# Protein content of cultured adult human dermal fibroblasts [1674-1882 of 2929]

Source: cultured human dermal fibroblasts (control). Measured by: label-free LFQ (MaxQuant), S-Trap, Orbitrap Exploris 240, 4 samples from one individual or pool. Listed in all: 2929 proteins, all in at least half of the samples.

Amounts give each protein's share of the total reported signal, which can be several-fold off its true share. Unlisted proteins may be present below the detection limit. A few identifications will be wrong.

| gene name | protein name | amount (ppm) | seen in |
| --- | --- | --- | --- |
| LSM12 | Protein LSM12 | 68 | 4/4 |
| ANO6 | Anoctamin-6 | 68 | 4/4 |
| CYP20A1 | Cytochrome P450 20A1 | 68 | 4/4 |
| CHD4 | Chromodomain-helicase-DNA-binding protein 4 | 68 | 4/4 |
| PFKM | ATP-dependent 6-phosphofructokinase, muscle type | 68 | 4/4 |
| MIA3 | Transport and Golgi organization protein 1 homolog | 68 | 4/4 |
| DPY19L1 | Protein C-mannosyl-transferase DPY19L1 | 68 | 4/4 |
| NBAS | NBAS subunit of NRZ tethering complex | 68 | 4/4 |
| PRPF40A | Pre-mRNA-processing factor 40 homolog A | 68 | 3/4 |
| ENDOD1 | Endonuclease domain-containing 1 protein | 68 | 4/4 |
| HNRNPUL2 | Heterogeneous nuclear ribonucleoprotein U-like protein 2 | 68 | 3/4 |
| PRMT5 | Protein arginine N-methyltransferase 5 | 67 | 4/4 |
| EFTUD2 | 116 kDa U5 small nuclear ribonucleoprotein component | 67 | 4/4 |
| PTGES3 | Prostaglandin E synthase 3 | 67 | 4/4 |
| UBA2 | SUMO-activating enzyme subunit 2 | 67 | 4/4 |
| LSM8 | U6 snRNA-associated Sm-like protein LSm8 | 67 | 4/4 |
| LTA4H | Leukotriene A-4 hydrolase | 67 | 4/4 |
| SNX1 | Sorting nexin-1 | 67 | 4/4 |
| CMAS | N-acylneuraminate cytidylyltransferase | 67 | 4/4 |
| MFF | Mitochondrial fission factor | 67 | 4/4 |
| CRELD2 | Protein disulfide isomerase CRELD2 | 66 | 4/4 |
| FARSA | Phenylalanine--tRNA ligase alpha subunit | 66 | 4/4 |
| ACTL6A | Actin-like protein 6A | 66 | 4/4 |
| MFSD10 | Major facilitator superfamily domain-containing protein 10 | 66 | 4/4 |
| COPZ2 | Coatomer subunit zeta-2 | 66 | 4/4 |
| SRP54 | Signal recognition particle subunit SRP54 | 66 | 4/4 |
| RBMS1/RBMS3 | RNA-binding motif, single-stranded-interacting protein 1 | 66 | 4/4 |
| ACAD9 | Complex I assembly factor ACAD9, mitochondrial | 66 | 4/4 |
| CRYZ | Quinone oxidoreductase | 66 | 4/4 |
| SPAG9 | C-Jun-amino-terminal kinase-interacting protein 4 | 66 | 4/4 |
| FUCA1 | Tissue alpha-L-fucosidase | 66 | 4/4 |
| FNDC3A | Fibronectin type-III domain-containing protein 3A | 66 | 4/4 |
| PAK2 | Serine/threonine-protein kinase PAK 2 | 66 | 4/4 |
| TOM1 | Target of Myb1 membrane trafficking protein | 65 | 4/4 |
| JAM3 | Junctional adhesion molecule C | 65 | 4/4 |
| FAM120A | Constitutive coactivator of PPAR-gamma-like protein 1 | 65 | 4/4 |
| MXRA7 | Matrix-remodeling-associated protein 7 | 65 | 4/4 |
| MGAT2 | Alpha-1,6-mannosyl-glycoprotein 2-beta-N-acetylglucosaminyltransferase | 65 | 4/4 |
| OTUB1 | Ubiquitin thioesterase OTUB1 | 65 | 4/4 |
| SKP1 | S-phase kinase-associated protein 1 | 65 | 4/4 |
| MICOS13 | MICOS complex subunit MIC13 | 65 | 4/4 |
| MOSPD2 | Motile sperm domain-containing protein 2 | 65 | 4/4 |
| PRRC1 | Protein PRRC1 | 65 | 4/4 |
| ITPRIP | Inositol 1,4,5-trisphosphate receptor-interacting protein | 65 | 4/4 |
| RAB11FIP5 | Rab11 family-interacting protein 5 | 65 | 4/4 |
| DDX42 | ATP-dependent RNA helicase DDX42 | 65 | 4/4 |
| PSMB8 | Proteasome subunit beta type-8 | 65 | 4/4 |
| RAB8B | Ras-related protein Rab-8B | 65 | 4/4 |
| PAPSS1 | Bifunctional 3'-phosphoadenosine 5'-phosphosulfate synthase 1 | 65 | 4/4 |
| GPS1 | COP9 signalosome complex subunit 1 | 64 | 4/4 |
| ICAM1 | Intercellular adhesion molecule 1 | 64 | 4/4 |
| MICU1 | Calcium uptake protein 1, mitochondrial | 64 | 4/4 |
| TBL1XR1 | F-box-like/WD repeat-containing protein TBL1XR1 | 64 | 4/4 |
| EIF4A3 | Eukaryotic initiation factor 4A-III | 64 | 4/4 |
| GHITM | Growth hormone-inducible transmembrane protein | 64 | 4/4 |
| GLRX3 | Glutaredoxin-3 | 64 | 4/4 |
| TRIM25 | E3 ubiquitin/ISG15 ligase TRIM25 | 64 | 4/4 |
| NAMPT | Nicotinamide phosphoribosyltransferase | 64 | 4/4 |
| IDH3B | Isocitrate dehydrogenase [NAD] subunit beta, mitochondrial | 64 | 4/4 |
| RNPEP | Aminopeptidase B | 64 | 4/4 |
| EIF5B | Eukaryotic translation initiation factor 5B | 64 | 4/4 |
| GOLGA5 | Golgin subfamily A member 5 | 64 | 4/4 |
| RANBP2 | E3 SUMO-protein ligase RanBP2 | 64 | 4/4 |
| LMCD1 | LIM and cysteine-rich domains protein 1 | 64 | 4/4 |
| TMEM230 | Transmembrane protein 230 | 63 | 3/4 |
| ABCF2 | ATP-binding cassette sub-family F member 2 | 63 | 4/4 |
| WLS | Protein wntless homolog | 63 | 4/4 |
| SNRPB2 | U2 small nuclear ribonucleoprotein B'' | 63 | 4/4 |
| GOLGA3 | Golgin subfamily A member 3 | 63 | 4/4 |
| LRRFIP1 | Leucine-rich repeat flightless-interacting protein 1 | 63 | 4/4 |
| RAE1 | mRNA export factor RAE1 | 63 | 4/4 |
| PI4KA | Phosphatidylinositol 4-kinase alpha | 63 | 4/4 |
| CRELD1 | Protein disulfide isomerase CRELD1 | 63 | 4/4 |
| FCGRT | IgG receptor FcRn large subunit p51 | 63 | 4/4 |
| TMEM63A | Mechanosensitive cation channel TMEM63A | 63 | 4/4 |
| HACD2 | Very-long-chain (3R)-3-hydroxyacyl-CoA dehydratase 2 | 63 | 4/4 |
| CARS1 | Cysteine--tRNA ligase, cytoplasmic | 63 | 4/4 |
| PXDN | Peroxidasin homolog | 63 | 4/4 |
| RBM12 | RNA-binding protein 12 | 63 | 4/4 |
| PSAT1 | Phosphoserine aminotransferase | 63 | 4/4 |
| UQCR10 | Cytochrome b-c1 complex subunit 9 | 63 | 4/4 |
| MMUT | Methylmalonyl-CoA mutase, mitochondrial | 63 | 4/4 |
| ALDH6A1 | Methylmalonate-semialdehyde/malonate-semialdehyde dehydrogenase [acylating], mitochondrial | 63 | 4/4 |
| HERC4 | Probable E3 ubiquitin-protein ligase HERC4 | 63 | 4/4 |
| PIGS | GPI-anchor transamidase component PIGS | 63 | 4/4 |
| EI24 | Etoposide-induced protein 2.4 homolog | 63 | 4/4 |
| RCC1 | Regulator of chromosome condensation | 63 | 4/4 |
| HMGN2 | Non-histone chromosomal protein HMG-17 | 62 | 4/4 |
| TGM2 | Protein-glutamine gamma-glutamyltransferase 2 | 62 | 4/4 |
| MCTS1/MCTS2 | Malignant T-cell-amplified sequence 1 | 62 | 4/4 |
| TRA2B | Transformer-2 protein homolog beta | 62 | 4/4 |
| MFN2 | Mitofusin-2 | 62 | 4/4 |
| SNRPA1 | U2 small nuclear ribonucleoprotein A' | 62 | 4/4 |
| SCPEP1 | Retinoid-inducible serine carboxypeptidase | 62 | 4/4 |
| FXR2 | RNA-binding protein FXR2 | 62 | 4/4 |
| APOOL | MICOS complex subunit MIC27 | 62 | 4/4 |
| OXSR1 | Serine/threonine-protein kinase OSR1 | 62 | 4/4 |
| CNN1 | Calponin-1 | 62 | 4/4 |
| ABHD12 | Lysophosphatidylserine lipase ABHD12 | 62 | 4/4 |
| KPNA2 | Importin subunit alpha-1 | 62 | 4/4 |
| PTX3 | Pentraxin-related protein PTX3 | 62 | 4/4 |
| U2AF1 | Splicing factor U2AF 35 kDa subunit | 62 | 3/4 |
| GPAA1 | GPI-anchor transamidase component GPAA1 | 61 | 4/4 |
| VPS45 | Vacuolar protein sorting-associated protein 45 | 61 | 4/4 |
| MTX1 | Metaxin-1 | 61 | 4/4 |
| SCFD2 | Sec1 family domain-containing protein 2 | 61 | 4/4 |
| STAT6 | Signal transducer and activator of transcription 6 | 61 | 4/4 |
| CLIP1 | CAP-Gly domain-containing linker protein 1 | 61 | 4/4 |
| LAMA4 | Laminin subunit alpha-4 | 61 | 4/4 |
| TPST2 | Protein-tyrosine sulfotransferase 2 | 61 | 4/4 |
| DNAJC13 | DnaJ homolog subfamily C member 13 | 61 | 4/4 |
| SLC25A22/SLC25A18 | Mitochondrial glutamate carrier 1 | 61 | 4/4 |
| SUMO1 | Small ubiquitin-related modifier 1 | 61 | 4/4 |
| SRRT | Serrate RNA effector molecule homolog | 61 | 4/4 |
| EHBP1L1 | EH domain-binding protein 1-like protein 1 | 61 | 3/4 |
| NHLRC3 | NHL repeat-containing protein 3 | 61 | 4/4 |
| MTA2 | Metastasis-associated protein MTA2 | 61 | 4/4 |
| SRSF5 | Serine/arginine-rich splicing factor 5 | 60 | 4/4 |
| CELF1 | CUGBP Elav-like family member 1 | 60 | 4/4 |
| RMDN2 | Regulator of microtubule dynamics protein 2 | 60 | 4/4 |
| GMPS | GMP synthase [glutamine-hydrolyzing] | 60 | 4/4 |
| RABL3 | Rab-like protein 3 | 60 | 4/4 |
| GOLM2 | Protein GOLM2 | 60 | 4/4 |
| SEC23IP | SEC23-interacting protein | 60 | 4/4 |
| DPP3 | Dipeptidyl peptidase 3 | 60 | 4/4 |
| RUSF1 | RUS family member 1 | 60 | 4/4 |
| YKT6 | Synaptobrevin homolog YKT6 | 60 | 4/4 |
| TST | Thiosulfate sulfurtransferase | 60 | 4/4 |
| ADGRE5 | Adhesion G protein-coupled receptor E5 | 60 | 4/4 |
| PSAP | Prosaposin | 60 | 4/4 |
| COPS4 | COP9 signalosome complex subunit 4 | 60 | 4/4 |
| METAP1 | Methionine aminopeptidase 1 | 60 | 4/4 |
| NSUN2 | RNA cytosine C(5)-methyltransferase NSUN2 | 59 | 4/4 |
| NUP155 | Nuclear pore complex protein Nup155 | 59 | 4/4 |
| PTGES2 | Prostaglandin E synthase 2 | 59 | 4/4 |
| MRPL39 | Large ribosomal subunit protein mL39 | 59 | 4/4 |
| HEG1 | Protein HEG homolog 1 | 59 | 4/4 |
| CPSF6 | Cleavage and polyadenylation specificity factor subunit 6 | 59 | 4/4 |
| AK4 | Adenylate kinase 4, mitochondrial | 59 | 4/4 |
| PXN | Paxillin | 59 | 4/4 |
| UFM1 | Ubiquitin-fold modifier 1 | 59 | 3/4 |
| PRPF8 | Pre-mRNA-processing-splicing factor 8 | 59 | 4/4 |
| PYCR2 | Pyrroline-5-carboxylate reductase 2 | 59 | 4/4 |
| TJP1 | Tight junction protein 1 | 59 | 4/4 |
| PSME3 | Proteasome activator complex subunit 3 | 59 | 4/4 |
| ATXN2L | Ataxin-2-like protein | 58 | 4/4 |
| MAP2K2 | Dual specificity mitogen-activated protein kinase kinase 2 | 58 | 4/4 |
| LPP | Lipoma-preferred partner | 58 | 4/4 |
| CALHM5 | Calcium homeostasis modulator protein 5 | 58 | 4/4 |
| GALNS | N-acetylgalactosamine-6-sulfatase | 58 | 4/4 |
| MT-ND4 | NADH-ubiquinone oxidoreductase chain 4 | 58 | 4/4 |
| FECH | Ferrochelatase, mitochondrial | 58 | 4/4 |
| ALG11 | GDP-Man:Man(3)GlcNAc(2)-PP-Dol alpha-1,2-mannosyltransferase | 58 | 4/4 |
| RDH14 | Retinol dehydrogenase 14 | 58 | 4/4 |
| AP3M1 | AP-3 complex subunit mu-1 | 58 | 4/4 |
| DDT/DDTL | D-dopachrome decarboxylase | 58 | 4/4 |
| BCL2L13 | Bcl-2-like protein 13 | 58 | 4/4 |
| ZC3HAV1 | Zinc finger CCCH-type antiviral protein 1 | 58 | 4/4 |
| CKB | Creatine kinase B-type | 58 | 4/4 |
| NAA15 | N-alpha-acetyltransferase 15, NatA auxiliary subunit | 58 | 4/4 |
| POGLUT1 | Protein O-glucosyltransferase 1 | 58 | 4/4 |
| PIP4P1 | Type 1 phosphatidylinositol 4,5-bisphosphate 4-phosphatase | 58 | 2/4 |
| NDUFS5 | NADH dehydrogenase [ubiquinone] iron-sulfur protein 5 | 58 | 3/4 |
| PSD3 | PH and SEC7 domain-containing protein 3 | 58 | 3/4 |
| EEF1E1 | Eukaryotic translation elongation factor 1 epsilon-1 | 58 | 4/4 |
| EIF3K | Eukaryotic translation initiation factor 3 subunit K | 58 | 4/4 |
| PDLIM4 | PDZ and LIM domain protein 4 | 58 | 4/4 |
| TMEM245 | Transmembrane protein 245 | 58 | 4/4 |
| OSTF1 | Osteoclast-stimulating factor 1 | 57 | 4/4 |
| BASP1 | Brain acid soluble protein 1 | 57 | 4/4 |
| COL16A1 | Collagen alpha-1(XVI) chain | 57 | 4/4 |
| WDR11 | WD repeat-containing protein 11 | 57 | 4/4 |
| TAF15 | TATA-binding protein-associated factor 2N | 57 | 4/4 |
| ABHD16A | Phosphatidylserine lipase ABHD16A | 57 | 4/4 |
| MAT2B | Methionine adenosyltransferase 2 subunit beta | 57 | 4/4 |
| PRNP | Major prion protein | 57 | 3/4 |
| CLU | Clusterin | 57 | 4/4 |
| SF1 | Splicing factor 1 | 57 | 4/4 |
| ITGA4 | Integrin alpha-4 | 57 | 4/4 |
| TBCB | Tubulin-folding cofactor B | 57 | 4/4 |
| CPD | Carboxypeptidase D | 57 | 4/4 |
| ENAH | Protein enabled homolog | 57 | 4/4 |
| RBM4/RBM4B | RNA-binding protein 4 | 57 | 4/4 |
| SLC35E1 | Solute carrier family 35 member E1 | 57 | 4/4 |
| PPP1R7 | Protein phosphatase 1 regulatory subunit 7 | 57 | 4/4 |
| HPRT1 | Hypoxanthine-guanine phosphoribosyltransferase | 57 | 4/4 |
| OXA1L | Mitochondrial inner membrane protein OXA1L | 57 | 4/4 |
| MT-ND1 | NADH-ubiquinone oxidoreductase chain 1 | 56 | 4/4 |
| MTAP | S-methyl-5'-thioadenosine phosphorylase | 56 | 4/4 |
| TP53I3 | Quinone oxidoreductase PIG3 | 56 | 4/4 |
| CZIB | CXXC motif containing zinc binding protein | 56 | 3/4 |
| DYNLT1 | Dynein light chain Tctex-type 1 | 56 | 4/4 |
| ALDH3A2 | Aldehyde dehydrogenase family 3 member A2 | 56 | 4/4 |
| HK2 | Hexokinase-2 | 56 | 4/4 |
| ANKFY1 | Rabankyrin-5 | 56 | 4/4 |
| XRN2 | 5'-3' exoribonuclease 2 | 56 | 4/4 |
| PIN1 | Peptidyl-prolyl cis-trans isomerase NIMA-interacting 1 | 56 | 4/4 |
| DDX39A | ATP-dependent RNA helicase DDX39A | 56 | 4/4 |
| ATAD1 | Outer mitochondrial transmembrane helix translocase | 56 | 4/4 |
| DLG1 | Disks large homolog 1 | 56 | 4/4 |
| CYP51A1 | Lanosterol 14-alpha demethylase | 56 | 4/4 |
| RALY | RNA-binding protein Raly | 56 | 4/4 |
| SIAE | Sialate O-acetylesterase | 56 | 4/4 |
| PEDS1 | Plasmanylethanolamine desaturase 1 | 56 | 4/4 |
| PYGL | Glycogen phosphorylase, liver form | 56 | 4/4 |
| ERAP1 | Endoplasmic reticulum aminopeptidase 1 | 56 | 4/4 |
| LMAN2L | VIP36-like protein | 56 | 4/4 |
| UCHL5 | Ubiquitin carboxyl-terminal hydrolase isozyme L5 | 56 | 4/4 |
| DDX19A | ATP-dependent RNA helicase DDX19A | 56 | 4/4 |